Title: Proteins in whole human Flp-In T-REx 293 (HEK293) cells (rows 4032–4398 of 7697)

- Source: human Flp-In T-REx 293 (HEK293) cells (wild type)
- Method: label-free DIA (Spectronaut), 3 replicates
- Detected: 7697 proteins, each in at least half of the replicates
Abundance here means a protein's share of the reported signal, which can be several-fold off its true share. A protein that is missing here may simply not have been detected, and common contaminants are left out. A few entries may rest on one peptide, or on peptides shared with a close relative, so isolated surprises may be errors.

{"gene_name": "ITPK1", "amount (ppm)": 23, "seen_in": "3/3"}
{"gene_name": "UBIAD1", "amount (ppm)": 23, "seen_in": "3/3"}
{"gene_name": "ACTR8", "amount (ppm)": 23, "seen_in": "3/3"}
{"gene_name": "RSRC2", "amount (ppm)": 23, "seen_in": "3/3"}
{"gene_name": "COMTD1", "amount (ppm)": 23, "seen_in": "3/3"}
{"gene_name": "AMMECR1", "amount (ppm)": 23, "seen_in": "3/3"}
{"gene_name": "FTH1", "amount (ppm)": 23, "seen_in": "3/3"}
{"gene_name": "PYCR3", "amount (ppm)": 23, "seen_in": "3/3"}
{"gene_name": "MAN1A1", "amount (ppm)": 23, "seen_in": "3/3"}
{"gene_name": "VPS28", "amount (ppm)": 23, "seen_in": "3/3"}
{"gene_name": "CHM", "amount (ppm)": 23, "seen_in": "3/3"}
{"gene_name": "DMD", "amount (ppm)": 23, "seen_in": "3/3"}
{"gene_name": "RPUSD2", "amount (ppm)": 23, "seen_in": "3/3"}
{"gene_name": "ATG4C", "amount (ppm)": 23, "seen_in": "3/3"}
{"gene_name": "POGLUT1", "amount (ppm)": 23, "seen_in": "3/3"}
{"gene_name": "ERBIN", "amount (ppm)": 23, "seen_in": "3/3"}
{"gene_name": "TPRKB", "amount (ppm)": 23, "seen_in": "3/3"}
{"gene_name": "POLD3", "amount (ppm)": 23, "seen_in": "3/3"}
{"gene_name": "POP5", "amount (ppm)": 23, "seen_in": "3/3"}
{"gene_name": "STARD7", "amount (ppm)": 23, "seen_in": "3/3"}
{"gene_name": "WTAP", "amount (ppm)": 23, "seen_in": "3/3"}
{"gene_name": "EPS15L1", "amount (ppm)": 23, "seen_in": "3/3"}
{"gene_name": "PRMT6", "amount (ppm)": 23, "seen_in": "3/3"}
{"gene_name": "PPM1E", "amount (ppm)": 23, "seen_in": "3/3"}
{"gene_name": "DTNA", "amount (ppm)": 23, "seen_in": "3/3"}
{"gene_name": "SLC17A5", "amount (ppm)": 23, "seen_in": "3/3"}
{"gene_name": "JAM2", "amount (ppm)": 23, "seen_in": "3/3"}
{"gene_name": "HMCES", "amount (ppm)": 23, "seen_in": "3/3"}
{"gene_name": "CNNM3", "amount (ppm)": 23, "seen_in": "3/3"}
{"gene_name": "ALKBH4", "amount (ppm)": 23, "seen_in": "3/3"}
{"gene_name": "CERS6", "amount (ppm)": 23, "seen_in": "3/3"}
{"gene_name": "CLK3", "amount (ppm)": 23, "seen_in": "3/3"}
{"gene_name": "ELOVL4", "amount (ppm)": 23, "seen_in": "3/3"}
{"gene_name": "POP4", "amount (ppm)": 23, "seen_in": "3/3"}
{"gene_name": "MARK2", "amount (ppm)": 23, "seen_in": "3/3"}
{"gene_name": "BNIP2", "amount (ppm)": 23, "seen_in": "3/3"}
{"gene_name": "RTF2", "amount (ppm)": 23, "seen_in": "3/3"}
{"gene_name": "TMEM205", "amount (ppm)": 23, "seen_in": "3/3"}
{"gene_name": "MRPS18A", "amount (ppm)": 23, "seen_in": "3/3"}
{"gene_name": "ARL6", "amount (ppm)": 23, "seen_in": "3/3"}
{"gene_name": "GOLGA3", "amount (ppm)": 23, "seen_in": "3/3"}
{"gene_name": "SP1", "amount (ppm)": 23, "seen_in": "3/3"}
{"gene_name": "TRAPPC11", "amount (ppm)": 22, "seen_in": "3/3"}
{"gene_name": "PPIP5K2", "amount (ppm)": 22, "seen_in": "3/3"}
{"gene_name": "PPP4R1", "amount (ppm)": 22, "seen_in": "3/3"}
{"gene_name": "KDM5C", "amount (ppm)": 22, "seen_in": "3/3"}
{"gene_name": "BAZ2A", "amount (ppm)": 22, "seen_in": "3/3"}
{"gene_name": "KIF18B", "amount (ppm)": 22, "seen_in": "3/3"}
{"gene_name": "RNASET2", "amount (ppm)": 22, "seen_in": "3/3"}
{"gene_name": "MTFR1", "amount (ppm)": 22, "seen_in": "3/3"}
{"gene_name": "DCAF16", "amount (ppm)": 22, "seen_in": "3/3"}
{"gene_name": "AUH", "amount (ppm)": 22, "seen_in": "3/3"}
{"gene_name": "NPM3", "amount (ppm)": 22, "seen_in": "3/3"}
{"gene_name": "WLS", "amount (ppm)": 22, "seen_in": "3/3"}
{"gene_name": "ATPAF2", "amount (ppm)": 22, "seen_in": "3/3"}
{"gene_name": "AP4M1", "amount (ppm)": 22, "seen_in": "3/3"}
{"gene_name": "NSMCE3", "amount (ppm)": 22, "seen_in": "3/3"}
{"gene_name": "CADM1", "amount (ppm)": 22, "seen_in": "3/3"}
{"gene_name": "ITGA5", "amount (ppm)": 22, "seen_in": "3/3"}
{"gene_name": "HELZ2", "amount (ppm)": 22, "seen_in": "3/3"}
{"gene_name": "MCM10", "amount (ppm)": 22, "seen_in": "3/3"}
{"gene_name": "PPP1R14C", "amount (ppm)": 22, "seen_in": "3/3"}
{"gene_name": "SPNS1", "amount (ppm)": 22, "seen_in": "3/3"}
{"gene_name": "NUFIP1", "amount (ppm)": 22, "seen_in": "3/3"}
{"gene_name": "ZMAT2", "amount (ppm)": 22, "seen_in": "3/3"}
{"gene_name": "KIF1B", "amount (ppm)": 22, "seen_in": "3/3"}
{"gene_name": "MEAF6", "amount (ppm)": 22, "seen_in": "3/3"}
{"gene_name": "CLU", "amount (ppm)": 22, "seen_in": "3/3"}
{"gene_name": "S100A13", "amount (ppm)": 22, "seen_in": "3/3"}
{"gene_name": "XPC", "amount (ppm)": 22, "seen_in": "3/3"}
{"gene_name": "LYRM4", "amount (ppm)": 22, "seen_in": "3/3"}
{"gene_name": "MYO9B", "amount (ppm)": 22, "seen_in": "3/3"}
{"gene_name": "GINS2", "amount (ppm)": 22, "seen_in": "3/3"}
{"gene_name": "EHMT2", "amount (ppm)": 22, "seen_in": "3/3"}
{"gene_name": "PPM1A", "amount (ppm)": 22, "seen_in": "3/3"}
{"gene_name": "PACSIN3", "amount (ppm)": 22, "seen_in": "3/3"}
{"gene_name": "MRPL49", "amount (ppm)": 22, "seen_in": "3/3"}
{"gene_name": "MRPS30", "amount (ppm)": 22, "seen_in": "3/3"}
{"gene_name": "NDUFS4", "amount (ppm)": 22, "seen_in": "3/3"}
{"gene_name": "PHF2", "amount (ppm)": 22, "seen_in": "3/3"}
{"gene_name": "UBAC1", "amount (ppm)": 22, "seen_in": "3/3"}
{"gene_name": "RNF213", "amount (ppm)": 22, "seen_in": "3/3"}
{"gene_name": "LUZP1", "amount (ppm)": 22, "seen_in": "3/3"}
{"gene_name": "PCK2", "amount (ppm)": 22, "seen_in": "3/3"}
{"gene_name": "TRIM11", "amount (ppm)": 22, "seen_in": "3/3"}
{"gene_name": "DYNC2I2", "amount (ppm)": 22, "seen_in": "3/3"}
{"gene_name": "DPF2", "amount (ppm)": 22, "seen_in": "3/3"}
{"gene_name": "RSAD1", "amount (ppm)": 22, "seen_in": "3/3"}
{"gene_name": "EXOC8", "amount (ppm)": 22, "seen_in": "3/3"}
{"gene_name": "SWAP70", "amount (ppm)": 22, "seen_in": "3/3"}
{"gene_name": "SDSL", "amount (ppm)": 22, "seen_in": "3/3"}
{"gene_name": "TXNDC16", "amount (ppm)": 22, "seen_in": "3/3"}
{"gene_name": "PDCL", "amount (ppm)": 22, "seen_in": "3/3"}
{"gene_name": "ACTMAP", "amount (ppm)": 22, "seen_in": "3/3"}
{"gene_name": "ZBTB33", "amount (ppm)": 22, "seen_in": "3/3"}
{"gene_name": "UBE4A", "amount (ppm)": 22, "seen_in": "3/3"}
{"gene_name": "TNIP1", "amount (ppm)": 22, "seen_in": "3/3"}
{"gene_name": "MSTO1", "amount (ppm)": 22, "seen_in": "3/3"}
{"gene_name": "IQCB1", "amount (ppm)": 22, "seen_in": "3/3"}
{"gene_name": "PRCC", "amount (ppm)": 22, "seen_in": "3/3"}
{"gene_name": "GGA1", "amount (ppm)": 22, "seen_in": "3/3"}
{"gene_name": "KBTBD7", "amount (ppm)": 22, "seen_in": "3/3"}
{"gene_name": "EIF2AK4", "amount (ppm)": 22, "seen_in": "3/3"}
{"gene_name": "RGS10", "amount (ppm)": 22, "seen_in": "3/3"}
{"gene_name": "ARPIN", "amount (ppm)": 22, "seen_in": "3/3"}
{"gene_name": "WDR91", "amount (ppm)": 22, "seen_in": "3/3"}
{"gene_name": "OXR1", "amount (ppm)": 22, "seen_in": "3/3"}
{"gene_name": "ITPR1", "amount (ppm)": 22, "seen_in": "3/3"}
{"gene_name": "OPA3", "amount (ppm)": 22, "seen_in": "3/3"}
{"gene_name": "CORO1A", "amount (ppm)": 22, "seen_in": "3/3"}
{"gene_name": "ITGA6", "amount (ppm)": 22, "seen_in": "3/3"}
{"gene_name": "ETFRF1", "amount (ppm)": 22, "seen_in": "3/3"}
{"gene_name": "TRAPPC2/TRAPPC2B", "amount (ppm)": 22, "seen_in": "3/3"}
{"gene_name": "RUSC1", "amount (ppm)": 22, "seen_in": "3/3"}
{"gene_name": "DDAH2", "amount (ppm)": 22, "seen_in": "3/3"}
{"gene_name": "ASB6", "amount (ppm)": 22, "seen_in": "3/3"}
{"gene_name": "GTPBP2", "amount (ppm)": 22, "seen_in": "3/3"}
{"gene_name": "DMWD", "amount (ppm)": 22, "seen_in": "3/3"}
{"gene_name": "ACOT9", "amount (ppm)": 22, "seen_in": "3/3"}
{"gene_name": "NR2F2", "amount (ppm)": 22, "seen_in": "3/3"}
{"gene_name": "RFX1", "amount (ppm)": 22, "seen_in": "3/3"}
{"gene_name": "EIPR1", "amount (ppm)": 22, "seen_in": "3/3"}
{"gene_name": "ZDHHC9", "amount (ppm)": 22, "seen_in": "2/3"}
{"gene_name": "MED17", "amount (ppm)": 22, "seen_in": "3/3"}
{"gene_name": "GMPPA", "amount (ppm)": 22, "seen_in": "3/3"}
{"gene_name": "HIP1R", "amount (ppm)": 22, "seen_in": "3/3"}
{"gene_name": "MAPKAPK2", "amount (ppm)": 22, "seen_in": "3/3"}
{"gene_name": "QRSL1", "amount (ppm)": 22, "seen_in": "3/3"}
{"gene_name": "ARHGAP35", "amount (ppm)": 22, "seen_in": "3/3"}
{"gene_name": "SLC33A1", "amount (ppm)": 22, "seen_in": "3/3"}
{"gene_name": "GDE1", "amount (ppm)": 22, "seen_in": "3/3"}
{"gene_name": "KDM1B", "amount (ppm)": 21, "seen_in": "3/3"}
{"gene_name": "PLCH1", "amount (ppm)": 21, "seen_in": "3/3"}
{"gene_name": "DNASE2", "amount (ppm)": 21, "seen_in": "3/3"}
{"gene_name": "SLC25A35", "amount (ppm)": 21, "seen_in": "3/3"}
{"gene_name": "TOMM70", "amount (ppm)": 21, "seen_in": "3/3"}
{"gene_name": "TTI1", "amount (ppm)": 21, "seen_in": "3/3"}
{"gene_name": "MBOAT7", "amount (ppm)": 21, "seen_in": "3/3"}
{"gene_name": "ARG2", "amount (ppm)": 21, "seen_in": "3/3"}
{"gene_name": "ZCCHC8", "amount (ppm)": 21, "seen_in": "3/3"}
{"gene_name": "SLC25A33", "amount (ppm)": 21, "seen_in": "3/3"}
{"gene_name": "MBD1", "amount (ppm)": 21, "seen_in": "3/3"}
{"gene_name": "KEAP1", "amount (ppm)": 21, "seen_in": "3/3"}
{"gene_name": "QDPR", "amount (ppm)": 21, "seen_in": "3/3"}
{"gene_name": "ATOX1", "amount (ppm)": 21, "seen_in": "3/3"}
{"gene_name": "RILPL1", "amount (ppm)": 21, "seen_in": "3/3"}
{"gene_name": "INTS2", "amount (ppm)": 21, "seen_in": "3/3"}
{"gene_name": "EPN1", "amount (ppm)": 21, "seen_in": "3/3"}
{"gene_name": "TMEM209", "amount (ppm)": 21, "seen_in": "3/3"}
{"gene_name": "RING1", "amount (ppm)": 21, "seen_in": "3/3"}
{"gene_name": "ADAM9", "amount (ppm)": 21, "seen_in": "3/3"}
{"gene_name": "ADGRL2", "amount (ppm)": 21, "seen_in": "3/3"}
{"gene_name": "EP300", "amount (ppm)": 21, "seen_in": "3/3"}
{"gene_name": "PANK2", "amount (ppm)": 21, "seen_in": "3/3"}
{"gene_name": "CHCHD1", "amount (ppm)": 21, "seen_in": "3/3"}
{"gene_name": "MPV17L2", "amount (ppm)": 21, "seen_in": "3/3"}
{"gene_name": "INTS10", "amount (ppm)": 21, "seen_in": "3/3"}
{"gene_name": "VPS13C", "amount (ppm)": 21, "seen_in": "3/3"}
{"gene_name": "QRICH1", "amount (ppm)": 21, "seen_in": "3/3"}
{"gene_name": "FARP1", "amount (ppm)": 21, "seen_in": "3/3"}
{"gene_name": "GDPD1", "amount (ppm)": 21, "seen_in": "3/3"}
{"gene_name": "RAB39A", "amount (ppm)": 21, "seen_in": "3/3"}
{"gene_name": "HCCS", "amount (ppm)": 21, "seen_in": "3/3"}
{"gene_name": "UBE2J1", "amount (ppm)": 21, "seen_in": "3/3"}
{"gene_name": "ZC3H13", "amount (ppm)": 21, "seen_in": "3/3"}
{"gene_name": "MCU", "amount (ppm)": 21, "seen_in": "3/3"}
{"gene_name": "LATS1", "amount (ppm)": 21, "seen_in": "3/3"}
{"gene_name": "TTC28", "amount (ppm)": 21, "seen_in": "3/3"}
{"gene_name": "GLE1", "amount (ppm)": 21, "seen_in": "3/3"}
{"gene_name": "ERAP1", "amount (ppm)": 21, "seen_in": "3/3"}
{"gene_name": "ECT2", "amount (ppm)": 21, "seen_in": "3/3"}
{"gene_name": "DUSP12", "amount (ppm)": 21, "seen_in": "3/3"}
{"gene_name": "MGRN1", "amount (ppm)": 21, "seen_in": "3/3"}
{"gene_name": "GCAT", "amount (ppm)": 21, "seen_in": "3/3"}
{"gene_name": "GRIPAP1", "amount (ppm)": 21, "seen_in": "3/3"}
{"gene_name": "PRPF39", "amount (ppm)": 21, "seen_in": "3/3"}
{"gene_name": "USP36", "amount (ppm)": 21, "seen_in": "3/3"}
{"gene_name": "GTF2H4", "amount (ppm)": 21, "seen_in": "3/3"}
{"gene_name": "NKIRAS2", "amount (ppm)": 21, "seen_in": "3/3"}
{"gene_name": "SURF1", "amount (ppm)": 21, "seen_in": "3/3"}
{"gene_name": "PCYT2", "amount (ppm)": 21, "seen_in": "3/3"}
{"gene_name": "TUBB3", "amount (ppm)": 21, "seen_in": "3/3"}
{"gene_name": "AGRN", "amount (ppm)": 21, "seen_in": "3/3"}
{"gene_name": "VIPAS39", "amount (ppm)": 21, "seen_in": "3/3"}
{"gene_name": "SPTY2D1", "amount (ppm)": 21, "seen_in": "3/3"}
{"gene_name": "RABIF", "amount (ppm)": 21, "seen_in": "3/3"}
{"gene_name": "MVK", "amount (ppm)": 21, "seen_in": "3/3"}
{"gene_name": "RHBDD2", "amount (ppm)": 21, "seen_in": "3/3"}
{"gene_name": "TBPL1", "amount (ppm)": 21, "seen_in": "3/3"}
{"gene_name": "PPFIA1", "amount (ppm)": 21, "seen_in": "3/3"}
{"gene_name": "YTHDF1", "amount (ppm)": 21, "seen_in": "3/3"}
{"gene_name": "TMEM38B", "amount (ppm)": 21, "seen_in": "3/3"}
{"gene_name": "EXD2", "amount (ppm)": 21, "seen_in": "3/3"}
{"gene_name": "NEMP1", "amount (ppm)": 21, "seen_in": "3/3"}
{"gene_name": "MLLT1", "amount (ppm)": 21, "seen_in": "3/3"}
{"gene_name": "WRAP73", "amount (ppm)": 21, "seen_in": "3/3"}
{"gene_name": "POLB", "amount (ppm)": 21, "seen_in": "3/3"}
{"gene_name": "ZCCHC17", "amount (ppm)": 21, "seen_in": "3/3"}
{"gene_name": "CETN3", "amount (ppm)": 21, "seen_in": "3/3"}
{"gene_name": "CDCA7", "amount (ppm)": 21, "seen_in": "3/3"}
{"gene_name": "ARMC9", "amount (ppm)": 21, "seen_in": "3/3"}
{"gene_name": "VARS2", "amount (ppm)": 21, "seen_in": "3/3"}
{"gene_name": "WDR54", "amount (ppm)": 21, "seen_in": "3/3"}
{"gene_name": "DGCR8", "amount (ppm)": 21, "seen_in": "3/3"}
{"gene_name": "CCDC93", "amount (ppm)": 21, "seen_in": "3/3"}
{"gene_name": "INTS8", "amount (ppm)": 21, "seen_in": "3/3"}
{"gene_name": "MFSD10", "amount (ppm)": 21, "seen_in": "3/3"}
{"gene_name": "ZYG11B", "amount (ppm)": 21, "seen_in": "3/3"}
{"gene_name": "HLA-B", "amount (ppm)": 21, "seen_in": "3/3"}
{"gene_name": "SDHD", "amount (ppm)": 21, "seen_in": "3/3"}
{"gene_name": "CMTM3", "amount (ppm)": 21, "seen_in": "3/3"}
{"gene_name": "XIAP", "amount (ppm)": 21, "seen_in": "3/3"}
{"gene_name": "NDE1", "amount (ppm)": 21, "seen_in": "3/3"}
{"gene_name": "RPS6KA5", "amount (ppm)": 21, "seen_in": "3/3"}
{"gene_name": "CNOT11", "amount (ppm)": 21, "seen_in": "3/3"}
{"gene_name": "CIT", "amount (ppm)": 21, "seen_in": "3/3"}
{"gene_name": "ZNF330", "amount (ppm)": 21, "seen_in": "3/3"}
{"gene_name": "PIEZO1", "amount (ppm)": 21, "seen_in": "3/3"}
{"gene_name": "MRPL14", "amount (ppm)": 21, "seen_in": "3/3"}
{"gene_name": "SCAF1", "amount (ppm)": 21, "seen_in": "3/3"}
{"gene_name": "MAD1L1", "amount (ppm)": 21, "seen_in": "3/3"}
{"gene_name": "HOMER1", "amount (ppm)": 21, "seen_in": "3/3"}
{"gene_name": "TRIP4", "amount (ppm)": 20, "seen_in": "3/3"}
{"gene_name": "CISD1", "amount (ppm)": 20, "seen_in": "3/3"}
{"gene_name": "BCR", "amount (ppm)": 20, "seen_in": "3/3"}
{"gene_name": "AGPAT2", "amount (ppm)": 20, "seen_in": "3/3"}
{"gene_name": "YPEL5", "amount (ppm)": 20, "seen_in": "3/3"}
{"gene_name": "ATP2C1", "amount (ppm)": 20, "seen_in": "3/3"}
{"gene_name": "CHD8", "amount (ppm)": 20, "seen_in": "3/3"}
{"gene_name": "SLC35B2", "amount (ppm)": 20, "seen_in": "3/3"}
{"gene_name": "FBXO28", "amount (ppm)": 20, "seen_in": "3/3"}
{"gene_name": "PMF1", "amount (ppm)": 20, "seen_in": "3/3"}
{"gene_name": "HERC5", "amount (ppm)": 20, "seen_in": "3/3"}
{"gene_name": "P3H4", "amount (ppm)": 20, "seen_in": "3/3"}
{"gene_name": "KLHDC4", "amount (ppm)": 20, "seen_in": "3/3"}
{"gene_name": "L3MBTL3", "amount (ppm)": 20, "seen_in": "3/3"}
{"gene_name": "TDG", "amount (ppm)": 20, "seen_in": "3/3"}
{"gene_name": "IP6K1", "amount (ppm)": 20, "seen_in": "3/3"}
{"gene_name": "LRCH1", "amount (ppm)": 20, "seen_in": "3/3"}
{"gene_name": "FXN", "amount (ppm)": 20, "seen_in": "3/3"}
{"gene_name": "PREPL", "amount (ppm)": 20, "seen_in": "3/3"}
{"gene_name": "ANKRD52", "amount (ppm)": 20, "seen_in": "3/3"}
{"gene_name": "HAUS1", "amount (ppm)": 20, "seen_in": "3/3"}
{"gene_name": "PCLAF", "amount (ppm)": 20, "seen_in": "3/3"}
{"gene_name": "ZNF280C", "amount (ppm)": 20, "seen_in": "3/3"}
{"gene_name": "RALBP1", "amount (ppm)": 20, "seen_in": "3/3"}
{"gene_name": "EDEM3", "amount (ppm)": 20, "seen_in": "3/3"}
{"gene_name": "COQ6", "amount (ppm)": 20, "seen_in": "3/3"}
{"gene_name": "C1D", "amount (ppm)": 20, "seen_in": "3/3"}
{"gene_name": "MED12", "amount (ppm)": 20, "seen_in": "3/3"}
{"gene_name": "ERLIN1", "amount (ppm)": 20, "seen_in": "3/3"}
{"gene_name": "ITPA", "amount (ppm)": 20, "seen_in": "3/3"}
{"gene_name": "ARID4B", "amount (ppm)": 20, "seen_in": "3/3"}
{"gene_name": "IBTK", "amount (ppm)": 20, "seen_in": "3/3"}
{"gene_name": "SOAT1", "amount (ppm)": 20, "seen_in": "3/3"}
{"gene_name": "PFKFB4", "amount (ppm)": 20, "seen_in": "3/3"}
{"gene_name": "R3HDM2", "amount (ppm)": 20, "seen_in": "3/3"}
{"gene_name": "POLR1H", "amount (ppm)": 20, "seen_in": "3/3"}
{"gene_name": "SMDT1", "amount (ppm)": 20, "seen_in": "3/3"}
{"gene_name": "GET1", "amount (ppm)": 20, "seen_in": "3/3"}
{"gene_name": "SNAPC1", "amount (ppm)": 20, "seen_in": "3/3"}
{"gene_name": "MRPL10", "amount (ppm)": 20, "seen_in": "3/3"}
{"gene_name": "WDR13", "amount (ppm)": 20, "seen_in": "3/3"}
{"gene_name": "C18orf21", "amount (ppm)": 20, "seen_in": "3/3"}
{"gene_name": "ALG12", "amount (ppm)": 20, "seen_in": "3/3"}
{"gene_name": "FAM83D", "amount (ppm)": 20, "seen_in": "3/3"}
{"gene_name": "MRPL48", "amount (ppm)": 20, "seen_in": "3/3"}
{"gene_name": "AHNAK", "amount (ppm)": 20, "seen_in": "3/3"}
{"gene_name": "ENPP1", "amount (ppm)": 20, "seen_in": "3/3"}
{"gene_name": "TMBIM6", "amount (ppm)": 20, "seen_in": "3/3"}
{"gene_name": "EP400", "amount (ppm)": 20, "seen_in": "3/3"}
{"gene_name": "TTF2", "amount (ppm)": 20, "seen_in": "3/3"}
{"gene_name": "SQOR", "amount (ppm)": 20, "seen_in": "3/3"}
{"gene_name": "NGDN", "amount (ppm)": 20, "seen_in": "3/3"}
{"gene_name": "MKLN1", "amount (ppm)": 20, "seen_in": "3/3"}
{"gene_name": "DENND4C", "amount (ppm)": 20, "seen_in": "3/3"}
{"gene_name": "PC", "amount (ppm)": 20, "seen_in": "3/3"}
{"gene_name": "KIDINS220", "amount (ppm)": 20, "seen_in": "3/3"}
{"gene_name": "GALK2", "amount (ppm)": 20, "seen_in": "3/3"}
{"gene_name": "ZNHIT2", "amount (ppm)": 20, "seen_in": "3/3"}
{"gene_name": "ULBP3", "amount (ppm)": 20, "seen_in": "3/3"}
{"gene_name": "AP1S1", "amount (ppm)": 20, "seen_in": "3/3"}
{"gene_name": "USP4", "amount (ppm)": 20, "seen_in": "3/3"}
{"gene_name": "SRR", "amount (ppm)": 20, "seen_in": "3/3"}
{"gene_name": "NFKB1", "amount (ppm)": 20, "seen_in": "3/3"}
{"gene_name": "NUMB", "amount (ppm)": 20, "seen_in": "3/3"}
{"gene_name": "AP1G2", "amount (ppm)": 20, "seen_in": "3/3"}
{"gene_name": "SHKBP1", "amount (ppm)": 20, "seen_in": "3/3"}
{"gene_name": "GOLGA7", "amount (ppm)": 20, "seen_in": "3/3"}
{"gene_name": "ZCCHC10", "amount (ppm)": 20, "seen_in": "3/3"}
{"gene_name": "MEMO1", "amount (ppm)": 20, "seen_in": "3/3"}
{"gene_name": "CAVIN1", "amount (ppm)": 20, "seen_in": "3/3"}
{"gene_name": "LAMTOR1", "amount (ppm)": 20, "seen_in": "3/3"}
{"gene_name": "SLC7A2", "amount (ppm)": 20, "seen_in": "3/3"}
{"gene_name": "DENND10", "amount (ppm)": 20, "seen_in": "3/3"}
{"gene_name": "MGAT2", "amount (ppm)": 20, "seen_in": "3/3"}
{"gene_name": "GPATCH1", "amount (ppm)": 20, "seen_in": "3/3"}
{"gene_name": "MICU1", "amount (ppm)": 20, "seen_in": "3/3"}
{"gene_name": "DSCC1", "amount (ppm)": 20, "seen_in": "3/3"}
{"gene_name": "SH3BGRL3", "amount (ppm)": 20, "seen_in": "3/3"}
{"gene_name": "ZNF106", "amount (ppm)": 20, "seen_in": "3/3"}
{"gene_name": "RNF149", "amount (ppm)": 20, "seen_in": "3/3"}
{"gene_name": "SCPEP1", "amount (ppm)": 20, "seen_in": "3/3"}
{"gene_name": "SUCLG2", "amount (ppm)": 20, "seen_in": "3/3"}
{"gene_name": "MTO1", "amount (ppm)": 20, "seen_in": "3/3"}
{"gene_name": "TEX264", "amount (ppm)": 20, "seen_in": "3/3"}
{"gene_name": "KDM6A", "amount (ppm)": 20, "seen_in": "3/3"}
{"gene_name": "VTI1B", "amount (ppm)": 20, "seen_in": "3/3"}
{"gene_name": "DCP2", "amount (ppm)": 20, "seen_in": "3/3"}
{"gene_name": "THYN1", "amount (ppm)": 20, "seen_in": "3/3"}
{"gene_name": "WDR45B", "amount (ppm)": 20, "seen_in": "3/3"}
{"gene_name": "PCIF1", "amount (ppm)": 20, "seen_in": "3/3"}
{"gene_name": "MIEF1", "amount (ppm)": 20, "seen_in": "3/3"}
{"gene_name": "RBP1", "amount (ppm)": 20, "seen_in": "3/3"}
{"gene_name": "NSD3", "amount (ppm)": 20, "seen_in": "3/3"}
{"gene_name": "STEAP3", "amount (ppm)": 20, "seen_in": "3/3"}
{"gene_name": "ZNF687", "amount (ppm)": 20, "seen_in": "3/3"}
{"gene_name": "RABEPK", "amount (ppm)": 20, "seen_in": "3/3"}
{"gene_name": "RAP2B", "amount (ppm)": 20, "seen_in": "3/3"}
{"gene_name": "KLHDC3", "amount (ppm)": 20, "seen_in": "3/3"}
{"gene_name": "SGO1", "amount (ppm)": 20, "seen_in": "3/3"}
{"gene_name": "BET1", "amount (ppm)": 20, "seen_in": "3/3"}
{"gene_name": "SLC25A15", "amount (ppm)": 20, "seen_in": "3/3"}
{"gene_name": "IGBP1", "amount (ppm)": 20, "seen_in": "3/3"}
{"gene_name": "TUBB4A", "amount (ppm)": 20, "seen_in": "3/3"}
{"gene_name": "LNPK", "amount (ppm)": 20, "seen_in": "3/3"}
{"gene_name": "RANBP6", "amount (ppm)": 20, "seen_in": "3/3"}
{"gene_name": "BEND3", "amount (ppm)": 20, "seen_in": "3/3"}
{"gene_name": "RABGAP1", "amount (ppm)": 20, "seen_in": "3/3"}
{"gene_name": "BABAM1", "amount (ppm)": 20, "seen_in": "3/3"}
{"gene_name": "UCKL1", "amount (ppm)": 20, "seen_in": "3/3"}
{"gene_name": "KYAT1", "amount (ppm)": 20, "seen_in": "3/3"}
{"gene_name": "VPS26B", "amount (ppm)": 19, "seen_in": "3/3"}
{"gene_name": "EYA4", "amount (ppm)": 19, "seen_in": "3/3"}
{"gene_name": "NGLY1", "amount (ppm)": 19, "seen_in": "3/3"}
{"gene_name": "OTUD6B", "amount (ppm)": 19, "seen_in": "3/3"}
{"gene_name": "TMEM126B", "amount (ppm)": 19, "seen_in": "3/3"}
{"gene_name": "AP4B1", "amount (ppm)": 19, "seen_in": "3/3"}
{"gene_name": "LRRFIP2", "amount (ppm)": 19, "seen_in": "3/3"}
{"gene_name": "KDM4A", "amount (ppm)": 19, "seen_in": "3/3"}
{"gene_name": "AKAP12", "amount (ppm)": 19, "seen_in": "3/3"}
{"gene_name": "C8orf82", "amount (ppm)": 19, "seen_in": "3/3"}
{"gene_name": "COX7A2L", "amount (ppm)": 19, "seen_in": "3/3"}
{"gene_name": "ARMH3", "amount (ppm)": 19, "seen_in": "3/3"}
{"gene_name": "PISD", "amount (ppm)": 19, "seen_in": "3/3"}
{"gene_name": "SDF2", "amount (ppm)": 19, "seen_in": "3/3"}
{"gene_name": "ACOX3", "amount (ppm)": 19, "seen_in": "3/3"}
{"gene_name": "SLC6A15", "amount (ppm)": 19, "seen_in": "3/3"}
{"gene_name": "PHKB", "amount (ppm)": 19, "seen_in": "3/3"}
{"gene_name": "PEX5", "amount (ppm)": 19, "seen_in": "3/3"}
{"gene_name": "FPGT", "amount (ppm)": 19, "seen_in": "3/3"}
{"gene_name": "WASL", "amount (ppm)": 19, "seen_in": "3/3"}
{"gene_name": "MCAM", "amount (ppm)": 19, "seen_in": "3/3"}
{"gene_name": "STXBP4", "amount (ppm)": 19, "seen_in": "3/3"}
{"gene_name": "SPATS2L", "amount (ppm)": 19, "seen_in": "3/3"}
{"gene_name": "KAT8", "amount (ppm)": 19, "seen_in": "3/3"}
{"gene_name": "TDRD3", "amount (ppm)": 19, "seen_in": "3/3"}
{"gene_name": "PLCG2", "amount (ppm)": 19, "seen_in": "3/3"}
{"gene_name": "ILK", "amount (ppm)": 19, "seen_in": "3/3"}
{"gene_name": "PLSCR1", "amount (ppm)": 19, "seen_in": "3/3"}
{"gene_name": "ARMC10", "amount (ppm)": 19, "seen_in": "3/3"}
{"gene_name": "TMEM41B", "amount (ppm)": 19, "seen_in": "3/3"}
{"gene_name": "CDK8", "amount (ppm)": 19, "seen_in": "3/3"}
{"gene_name": "ABTB3", "amount (ppm)": 19, "seen_in": "3/3"}
{"gene_name": "BLM", "amount (ppm)": 19, "seen_in": "3/3"}
{"gene_name": "COMMD4", "amount (ppm)": 19, "seen_in": "3/3"}
{"gene_name": "PTPN23", "amount (ppm)": 19, "seen_in": "3/3"}